# a2m2h Alpha-2-macroglobulin, Danio rerio

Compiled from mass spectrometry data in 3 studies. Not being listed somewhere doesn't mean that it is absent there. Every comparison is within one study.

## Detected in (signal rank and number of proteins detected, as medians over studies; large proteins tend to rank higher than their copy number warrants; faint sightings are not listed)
• testis [rank 97 of 1100 (1 study)]
• gastrointestinal tract [rank 470 of 1700 (1 study)]
• liver [rank 850 of 3000 (2 studies, 240 to 1500)]